RAPH1, Ras association (RalGDS/AF-6) and pleckstrin homology domains 1 in Sus scrofa

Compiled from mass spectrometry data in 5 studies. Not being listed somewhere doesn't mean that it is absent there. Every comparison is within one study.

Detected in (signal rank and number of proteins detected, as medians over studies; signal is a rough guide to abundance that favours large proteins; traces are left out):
liver	#2500 of 5600 (1 study)
anterior pituitary cells	#2800 of 6400 (1 study)
right ventricle	#2600 of 5000 (1 study)
proximal colon	#2300 of 3500 (1 study)
left ventricle	#2900 of 5000 (1 study)
lung	#3400 of 6100 (1 study)
left atrium	#3200 of 5200 (1 study)
right atrium	#3400 of 5200 (1 study)